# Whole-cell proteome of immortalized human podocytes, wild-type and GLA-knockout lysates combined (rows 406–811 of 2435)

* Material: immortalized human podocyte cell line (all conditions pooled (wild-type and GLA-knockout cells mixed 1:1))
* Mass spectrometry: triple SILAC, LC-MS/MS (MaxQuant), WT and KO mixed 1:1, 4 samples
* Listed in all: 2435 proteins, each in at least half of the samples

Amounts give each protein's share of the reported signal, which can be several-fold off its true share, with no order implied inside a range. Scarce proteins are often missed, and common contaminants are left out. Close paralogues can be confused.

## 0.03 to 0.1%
* ACOT7 Cytosolic acyl coenzyme A thioester hydrolase
* ACTR2 Actin-related protein 2
* AKAP12 A-kinase anchor protein 12
* ALDH18A1 Delta-1-pyrroline-5-carboxylate synthase
* ARPC1B Actin-related protein 2/3 complex subunit 1B
* ARPC2 Actin-related protein 2/3 complex subunit 2
* ARPC3 Actin-related protein 2/3 complex subunit 3
* CYCS Cytochrome c
* DIAPH1 Protein diaphanous homolog 1
* DNM2 Dynamin-2
* EHD2 EH domain-containing protein 2
* H2BC13/H2BC14/H2BC15/… Histone H2B type 1-L
* HEXA Beta-hexosaminidase subunit alpha
* HLA-A HLA class I histocompatibility antigen, A alpha chain
* HM13 Signal peptide peptidase
* HNRNPF Heterogeneous nuclear ribonucleoprotein F
* HSPH1 Heat shock protein 105 kDa
* KHDRBS1 KH domain-containing, RNA-binding, signal transduction-associated protein 1
* MAPK1 Mitogen-activated protein kinase 1
* NAP1L4 Nucleosome assembly protein 1-like 4
* NASP Nuclear autoantigenic sperm protein
* OLA1 Obg-like ATPase 1
* P4HA1 Prolyl 4-hydroxylase subunit alpha-1
* PA2G4 Proliferation-associated protein 2G4
* PGLS 6-phosphogluconolactonase
* PPP1CA Serine/threonine-protein phosphatase PP1-alpha catalytic subunit
* PSPC1 Paraspeckle component 1
* RAB5C Ras-related protein Rab-5C
* RAB7A Ras-related protein Rab-7a
* RPL21 Large ribosomal subunit protein eL21
* RPL22 Large ribosomal subunit protein eL22
* RPL23 Large ribosomal subunit protein uL14
* RPL28 Large ribosomal subunit protein eL28
* RPLP1 Large ribosomal subunit protein P1
* RPS10/RPS10P5 Small ribosomal subunit protein eS10
* RPS24 Small ribosomal subunit protein eS24
* S100A10 Protein S100-A10
* SEC23A Protein transport protein Sec23A
* SET Protein SET
* SHMT2 Serine hydroxymethyltransferase, mitochondrial
* SSRP1 FACT complex subunit SSRP1
* TFRC Transferrin receptor protein 1
* TUFM Elongation factor Tu, mitochondrial
* UGGT1 UDP-glucose:glycoprotein glucosyltransferase 1
* UQCRC2 Cytochrome b-c1 complex subunit 2, mitochondrial
* VARS1 Valine--tRNA ligase

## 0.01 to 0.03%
* ABHD12 Lysophosphatidylserine lipase ABHD12
* ABHD14B Putative protein-lysine deacylase ABHD14B
* ACAA2 3-ketoacyl-CoA thiolase, mitochondrial
* ACAT1 Acetyl-CoA acetyltransferase, mitochondrial
* ACAT2 Acetyl-CoA acetyltransferase, cytosolic
* ACO2 Aconitate hydratase, mitochondrial
* ACTR1A/ACTR1B Alpha-centractin
* ADH5 Alcohol dehydrogenase class-3
* AIMP1 Aminoacyl tRNA synthase complex-interacting multifunctional protein 1
* AK2 Adenylate kinase 2, mitochondrial
* AK3 GTP:AMP phosphotransferase AK3, mitochondrial
* AK4 Adenylate kinase 4, mitochondrial
* AKR7A2 Aflatoxin B1 aldehyde reductase member 2
* ANXA11 Annexin A11
* AP1B1 AP-1 complex subunit beta-1
* AP2M1 AP-2 complex subunit mu
* AP3B1 AP-3 complex subunit beta-1
* APEH Acylamino-acid-releasing enzyme
* APEX1 DNA repair nuclease/redox regulator APEX1
* APMAP Adipocyte plasma membrane-associated protein
* APRT Adenine phosphoribosyltransferase
* ARCN1 Coatomer subunit delta
* ARF4 ADP-ribosylation factor 4
* ARPC5 Actin-related protein 2/3 complex subunit 5
* ASAH1 Acid ceramidase
* ATL3 Atlastin-3
* ATP2A2 Sarcoplasmic/endoplasmic reticulum calcium ATPase 2
* ATP5F1C ATP synthase F(1) complex subunit gamma, mitochondrial
* ATP5MG ATP synthase F(0) complex subunit g, mitochondrial
* ATP5PB ATP synthase peripheral stalk subunit b, mitochondrial
* ATP5PD ATP synthase peripheral stalk subunit d, mitochondrial
* ATP6V1A V-type proton ATPase catalytic subunit A
* B2M Beta-2-microglobulin
* BAG6 Large proline-rich protein BAG6
* BAX Apoptosis regulator BAX
* BLVRA Biliverdin reductase A
* BSG Basigin
* BTF3 Transcription factor BTF3
* CACYBP Calcyclin-binding protein
* CAD Multifunctional protein CAD
* CAPN1 Calpain-1 catalytic subunit
* CAPRIN1 Caprin-1
* CAPZA2 F-actin-capping protein subunit alpha-2
* CAST Calpastatin
* CAT Catalase
* CAV1 Caveolin-1
* CAVIN1 Caveolae-associated protein 1
* CBR1 Carbonyl reductase [NADPH] 1
* CCAR2 Cell cycle and apoptosis regulator protein 2
* CD2AP CD2-associated protein
* CDC37 Hsp90 co-chaperone Cdc37
* CDC42 Cell division control protein 42 homolog
* CDK1 Cyclin-dependent kinase 1
* CES2 Cocaine esterase
* CHMP4B Charged multivesicular body protein 4b
* CKAP5 Cytoskeleton-associated protein 5
* CLTA Clathrin light chain A
* CMBL Carboxymethylenebutenolidase homolog
* COPS3 COP9 signalosome complex subunit 3
* CORO1B Coronin-1B
* CORO1C Coronin-1C
* COX4I1 Cytochrome c oxidase subunit 4 isoform 1, mitochondrial
* CPNE1 Copine-1
* CRIP2 Cysteine-rich protein 2
* CRK Adapter molecule crk
* CRYZ Quinone oxidoreductase
* CSNK2A1/CSNK2A3 Casein kinase II subunit alpha
* CSRP1 Cysteine and glycine-rich protein 1
* CSRP2 Cysteine and glycine-rich protein 2
* CSTB Cystatin-B
* CTNNB1 Catenin beta-1
* CTNND1 Catenin delta-1
* CTPS1 CTP synthase 1
* CTSA Lysosomal protective protein
* CTSC Dipeptidyl peptidase 1
* CTTN Src substrate cortactin
* CYFIP1 Cytoplasmic FMR1-interacting protein 1
* CYRIB CYFIP-related Rac1 interactor B
* DAD1 Dolichyl-diphosphooligosaccharide--protein glycosyltransferase subunit DAD1
* DARS1 Aspartate--tRNA ligase, cytoplasmic
* DBNL Drebrin-like protein
* DCTN2 Dynactin subunit 2
* DDAH1 N(G),N(G)-dimethylarginine dimethylaminohydrolase 1
* DDB2 DNA damage-binding protein 2
* DDT/DDTL D-dopachrome decarboxylase
* DDX39B Spliceosome RNA helicase DDX39B
* DDX3X/DDX3Y ATP-dependent RNA helicase DDX3X
* DDX5 Probable ATP-dependent RNA helicase DDX5
* DHCR24 Delta(24)-sterol reductase
* DLST Dihydrolipoyllysine-residue succinyltransferase component of 2-oxoglutarate dehydrogenase complex, mitochondrial
* DPP3 Dipeptidyl peptidase 3
* DPP4 Dipeptidyl peptidase 4
* DSTN Destrin
* ECH1 Delta(3,5)-Delta(2,4)-dienoyl-CoA isomerase, mitochondrial
* ECHS1 Enoyl-CoA hydratase, mitochondrial
* ECPAS Proteasome adapter and scaffold protein ECM29
* EEF1B2 Elongation factor 1-beta
* EHD4 EH domain-containing protein 4
* EIF2S1 Eukaryotic translation initiation factor 2 subunit 1
* EIF2S3/EIF2S3B Eukaryotic translation initiation factor 2 subunit 3
* EIF3B Eukaryotic translation initiation factor 3 subunit B
* EIF3C/EIF3CL Eukaryotic translation initiation factor 3 subunit C
* EIF3E Eukaryotic translation initiation factor 3 subunit E
* EIF3F Eukaryotic translation initiation factor 3 subunit F
* EIF3I Eukaryotic translation initiation factor 3 subunit I
* EIF3L Eukaryotic translation initiation factor 3 subunit L
* EIF3M Eukaryotic translation initiation factor 3 subunit M
* EIF4G2 Eukaryotic translation initiation factor 4 gamma 2
* EIF4H Eukaryotic translation initiation factor 4H
* EIF5B Eukaryotic translation initiation factor 5B
* ELOB Elongin-B
* ENAH Protein enabled homolog
* EPDR1 Mammalian ependymin-related protein 1
* EPHX1 Epoxide hydrolase 1
* ERO1A ERO1-like protein alpha
* ESD S-formylglutathione hydrolase
* ETFB Electron transfer flavoprotein subunit beta
* ETHE1 Persulfide dioxygenase ETHE1, mitochondrial
* FAU Ubiquitin-like FUBI-ribosomal protein eS30 fusion protein
* FDPS Farnesyl pyrophosphate synthase
* FEN1 Flap endonuclease 1
* FKBP1A Peptidyl-prolyl cis-trans isomerase FKBP1A
* FKBP3 Peptidyl-prolyl cis-trans isomerase FKBP3
* FUBP1 Far upstream element-binding protein 1
* G3BP2 Ras GTPase-activating protein-binding protein 2
* G6PD Glucose-6-phosphate 1-dehydrogenase
* GAA Lysosomal alpha-glucosidase
* GART Trifunctional purine biosynthetic protein adenosine-3
* GBA1 Lysosomal acid glucosylceramidase
* GBF1 Golgi-specific brefeldin A-resistance guanine nucleotide exchange factor 1
* GBP1 Guanylate-binding protein 1
* GDI1 Rab GDP dissociation inhibitor alpha
* GFPT1 Glutamine--fructose-6-phosphate aminotransferase [isomerizing] 1
* GGT1/GGT3P/GGT2P Glutathione hydrolase 1 proenzyme
* GLOD4 Glyoxalase domain-containing protein 4
* GLRX3 Glutaredoxin-3
* GMPS GMP synthase [glutamine-hydrolyzing]
* GNAI2 Guanine nucleotide-binding protein G(i) subunit alpha-2
* GNAS Guanine nucleotide-binding protein G(s) subunit alpha isoforms short
* GNB2 Guanine nucleotide-binding protein G(I)/G(S)/G(T) subunit beta-2
* GNG12 Guanine nucleotide-binding protein G(I)/G(S)/G(O) subunit gamma-12
* GNS N-acetylglucosamine-6-sulfatase
* GOT1 Aspartate aminotransferase, cytoplasmic
* GPX1 Glutathione peroxidase 1
* GRHPR Glyoxylate reductase/hydroxypyruvate reductase
* GSTK1 Glutathione S-transferase kappa 1
* GSTO1 Glutathione S-transferase omega-1
* H1-2/H1-4/H1-3 Histone H1.2
* H2AC20/H2AC18 Histone H2A type 2-C
* H4C1 Histone H4
* HACD3 Very-long-chain (3R)-3-hydroxyacyl-CoA dehydratase 3
* HADHB Trifunctional enzyme subunit beta, mitochondrial
* HDGF Hepatoma-derived growth factor
* HINT1 Adenosine 5'-monophosphoramidase HINT1
* HLA-B HLA class I histocompatibility antigen, B alpha chain
* HMGB2 High mobility group protein B2
* HNRNPA2B1 Heterogeneous nuclear ribonucleoproteins A2/B1
* HNRNPAB Heterogeneous nuclear ribonucleoprotein A/B
* HNRNPUL1 Heterogeneous nuclear ribonucleoprotein U-like protein 1
* HP1BP3 Heterochromatin protein 1-binding protein 3
* HPRT1 Hypoxanthine-guanine phosphoribosyltransferase
* HSD17B10 3-hydroxyacyl-CoA dehydrogenase type-2
* HSD17B12 Very-long-chain 3-oxoacyl-CoA reductase
* HSD17B4 Peroxisomal multifunctional enzyme type 2
* HSDL2 Hydroxysteroid dehydrogenase-like protein 2
* HUWE1 E3 ubiquitin-protein ligase HUWE1
* IGF2BP3 Insulin-like growth factor 2 mRNA-binding protein 3
* ILF2 Interleukin enhancer-binding factor 2
* ILK Scaffold protein ILK
* IMPDH2 Inosine-5'-monophosphate dehydrogenase 2
* IPO9 Importin-9
* ITGB3 Integrin beta-3
* LAMP2 Lysosome-associated membrane glycoprotein 2
* LAP3 Cytosol aminopeptidase
* LARP1 La-related protein 1
* LMAN2 Vesicular integral-membrane protein VIP36
* LNPEP Leucyl-cystinyl aminopeptidase
* LTA4H Leukotriene A-4 hydrolase
* MACF1 Microtubule-actin cross-linking factor 1, isoforms 1/2/3/4/5
* MARCKS Myristoylated alanine-rich C-kinase substrate
* MARS1 Methionine--tRNA ligase, cytoplasmic
* MCAM Cell surface glycoprotein MUC18
* MCM2 DNA replication licensing factor MCM2
* MCM3 DNA replication licensing factor MCM3
* MCM4 DNA replication licensing factor MCM4
* MCM5 DNA replication licensing factor MCM5
* MCM6 DNA replication licensing factor MCM6
* MCM7 DNA replication licensing factor MCM7
* MTAP S-methyl-5'-thioadenosine phosphorylase
* MYBBP1A Myb-binding protein 1A
* MYL9 Myosin regulatory light polypeptide 9
* MYO1B Unconventional myosin-Ib
* MYO6 Unconventional myosin-VI
* NACA Nascent polypeptide-associated complex subunit alpha
* NAXE NAD(P)H-hydrate epimerase
* NHERF1 Na(+)/H(+) exchange regulatory cofactor NHE-RF1
* NIBAN1 Protein Niban 1
* NNT NAD(P) transhydrogenase, mitochondrial
* NPC2 NPC intracellular cholesterol transporter 2
* NSF Vesicle-fusing ATPase
* NSUN2 RNA cytosine C(5)-methyltransferase NSUN2
* NUDC Nuclear migration protein nudC
* NUDT21 Cleavage and polyadenylation specificity factor subunit 5
* NUDT5 ADP-sugar pyrophosphatase
* NUTF2 Nuclear transport factor 2
* NXN Nucleoredoxin
* OCIAD2 OCIA domain-containing protein 2
* OTUB1 Ubiquitin thioesterase OTUB1
* PACSIN2 Protein kinase C and casein kinase substrate in neurons protein 2
* PAFAH1B1 Platelet-activating factor acetylhydrolase IB subunit beta
* PAFAH1B2 Platelet-activating factor acetylhydrolase IB subunit alpha2
* PAICS Bifunctional phosphoribosylaminoimidazole carboxylase/phosphoribosylaminoimidazole succinocarboxamide synthetase
* PAK2 Serine/threonine-protein kinase PAK 2
* PAPSS2 Bifunctional 3'-phosphoadenosine 5'-phosphosulfate synthase 2
* PCBP2 Poly(rC)-binding protein 2
* PCMT1 Protein-L-isoaspartate(D-aspartate) O-methyltransferase
* PDHB Pyruvate dehydrogenase E1 component subunit beta, mitochondrial
* PDLIM5 PDZ and LIM domain protein 5
* PDXK Pyridoxal kinase
* PEA15 Astrocytic phosphoprotein PEA-15
* PEPD Xaa-Pro dipeptidase
* PFAS Phosphoribosylformylglycinamidine synthase
* PFKL ATP-dependent 6-phosphofructokinase, liver type
* PGM3 Phosphoacetylglucosamine mutase
* PGRMC1 Membrane-associated progesterone receptor component 1
* PGRMC2 Membrane-associated progesterone receptor component 2
* PHGDH D-3-phosphoglycerate dehydrogenase
* PHPT1 14 kDa phosphohistidine phosphatase
* PICALM Phosphatidylinositol-binding clathrin assembly protein
* PLOD1 Procollagen-lysine,2-oxoglutarate 5-dioxygenase 1
* PLOD2 Procollagen-lysine,2-oxoglutarate 5-dioxygenase 2
* PML Protein PML
* PPA1 Inorganic pyrophosphatase
* PPFIBP1 Liprin-beta-1
* PPIF Peptidyl-prolyl cis-trans isomerase F, mitochondrial
* PPME1 Protein phosphatase methylesterase 1
* PPP1R12A Protein phosphatase 1 regulatory subunit 12A
* PRDX4 Peroxiredoxin-4
* PRPF8 Pre-mRNA-processing-splicing factor 8
* PRPS1 Ribose-phosphate pyrophosphokinase 1
* PSAT1 Phosphoserine aminotransferase
* PSMA1 Proteasome subunit alpha type-1
* PSMA3 Proteasome subunit alpha type-3
* PSMA4 Proteasome subunit alpha type-4
* PSMA5 Proteasome subunit alpha type-5
* PSMA6 Proteasome subunit alpha type-6
* PSMB2 Proteasome subunit beta type-2
* PSMB3 Proteasome subunit beta type-3
* PSMB4 Proteasome subunit beta type-4
* PSMB6 Proteasome subunit beta type-6
* PSMC1 26S proteasome regulatory subunit 4
* PSMC2 26S proteasome regulatory subunit 7
* PSMC3 26S proteasome regulatory subunit 6A
* PSMC5 26S proteasome regulatory subunit 8
* PSMC6 26S proteasome regulatory subunit 10B
* PSMD1 26S proteasome non-ATPase regulatory subunit 1
* PSMD13 26S proteasome non-ATPase regulatory subunit 13
* PSMD3 26S proteasome non-ATPase regulatory subunit 3
* PSMD4 26S proteasome non-ATPase regulatory subunit 4
* PSMD6 26S proteasome non-ATPase regulatory subunit 6
* PSMD7 26S proteasome non-ATPase regulatory subunit 7
* PSME3 Proteasome activator complex subunit 3
* PTGES3 Prostaglandin E synthase 3
* PYGL Glycogen phosphorylase, liver form
* QARS1 Glutamine--tRNA ligase
* QPRT Nicotinate-nucleotide pyrophosphorylase [carboxylating]
* RAB10 Ras-related protein Rab-10
* RAB14 Ras-related protein Rab-14
* RAB1B Ras-related protein Rab-1B
* RAB6A Ras-related protein Rab-6A
* RAC1 Ras-related C3 botulinum toxin substrate 1
* RALA Ras-related protein Ral-A
* RANGAP1 Ran GTPase-activating protein 1
* RBBP4 Histone-binding protein RBBP4
* RDX Radixin
* REEP5 Receptor expression-enhancing protein 5
* REXO2 Oligoribonuclease, mitochondrial
* RNH1 Ribonuclease inhibitor
* RO60 RNA-binding protein RO60
* RPA1 Replication protein A 70 kDa DNA-binding subunit
* RPA2 Replication protein A 32 kDa subunit
* RPL13A Large ribosomal subunit protein uL13
* RPL18A Large ribosomal subunit protein eL20
* RPL29 Large ribosomal subunit protein eL29
* RPL32 Large ribosomal subunit protein eL32
* RPL34 Large ribosomal subunit protein eL34
* RPL35 Large ribosomal subunit protein uL29
* RPL36 Large ribosomal subunit protein eL36
* RPL38 Large ribosomal subunit protein eL38
* RPS15 Small ribosomal subunit protein uS19
* RPS21 Small ribosomal subunit protein eS21
* RPS26/RPS26P11 Small ribosomal subunit protein eS26
* RPS27L Ribosomal protein eS27-like
* RPS28 Small ribosomal subunit protein eS28
* RPS29 Small ribosomal subunit protein uS14
* RSU1 Ras suppressor protein 1
* RTRAF RNA transcription, translation and transport factor protein
* RUVBL1 RuvB-like 1
* S100A13 Protein S100-A13
* SAMHD1 Deoxynucleoside triphosphate triphosphohydrolase SAMHD1
* SAR1A Small COPII coat GTPase SAR1A
* SARS1 Serine--tRNA ligase, cytoplasmic
* SCRIB Protein scribble homolog
* SEC61A1 Protein transport protein Sec61 subunit alpha isoform 1
* SEC61B Protein transport protein Sec61 subunit beta
* SERBP1 SERPINE1 mRNA-binding protein 1
* SERPINB6 Serpin B6
* SF3B1 Splicing factor 3B subunit 1
* SH3BGRL3 SH3 domain-binding glutamic acid-rich-like protein 3
* SLC16A3 Monocarboxylate transporter 4
* SLC25A1 Tricarboxylate transport protein, mitochondrial
* SLC25A10 Mitochondrial dicarboxylate carrier
* SLC25A11 Mitochondrial 2-oxoglutarate/malate carrier protein
* SLC25A24 Mitochondrial adenyl nucleotide antiporter SLC25A24
* SNRNP200 U5 small nuclear ribonucleoprotein 200 kDa helicase
* SNRPD1 Small nuclear ribonucleoprotein Sm D1
* SNRPD2 Small nuclear ribonucleoprotein Sm D2
* SNX2 Sorting nexin-2
* SNX3 Sorting nexin-3
* SRP14 Signal recognition particle 14 kDa protein
* SRSF2 Serine/arginine-rich splicing factor 2
* SRSF3 Serine/arginine-rich splicing factor 3
* SSBP1 Single-stranded DNA-binding protein, mitochondrial
* SSR4 Translocon-associated protein subunit delta
* STAT3 Signal transducer and activator of transcription 3
* STRAP Serine-threonine kinase receptor-associated protein
* STT3A Dolichyl-diphosphooligosaccharide--protein glycosyltransferase subunit STT3A
* SUB1 Activated RNA polymerase II transcriptional coactivator p15
* SUMF2 Inactive C-alpha-formylglycine-generating enzyme 2
* SUMO2 Small ubiquitin-related modifier 2
* SURF4 Surfeit locus protein 4
* TFG Protein TFG
* TIGAR Fructose-2,6-bisphosphatase TIGAR
* TMED9 Transmembrane emp24 domain-containing protein 9
* TMOD3 Tropomodulin-3
* TMPO Lamina-associated polypeptide 2, isoform alpha
* TMSB4X Thymosin beta-4
* TMX1 Thioredoxin-related transmembrane protein 1
* TNPO1 Transportin-1
* TOP1 DNA topoisomerase 1
* TOP2A DNA topoisomerase 2-alpha
* TXN Thioredoxin
* U2AF2 Splicing factor U2AF 65 kDa subunit
* UBA2 SUMO-activating enzyme subunit 2
* UBA6 Ubiquitin-like modifier-activating enzyme 6
* UBAP2L Ubiquitin-associated protein 2-like
* UBE2I SUMO-conjugating enzyme UBC9
* UBE2L3 Ubiquitin-conjugating enzyme E2 L3
* UBE2V1 Ubiquitin-conjugating enzyme E2 variant 1
* UGDH UDP-glucose 6-dehydrogenase
* UGP2 UTP--glucose-1-phosphate uridylyltransferase
* USP14 Ubiquitin carboxyl-terminal hydrolase 14
* USP5 Ubiquitin carboxyl-terminal hydrolase 5
* VAMP3 Vesicle-associated membrane protein 3
* VAPA Vesicle-associated membrane protein-associated protein A
* VAPB Vesicle-associated membrane protein-associated protein B/C
* VASP Vasodilator-stimulated phosphoprotein
* WARS1 Tryptophan--tRNA ligase, cytoplasmic
* YARS1 Tyrosine--tRNA ligase, cytoplasmic
* YBX1 Y-box-binding protein 1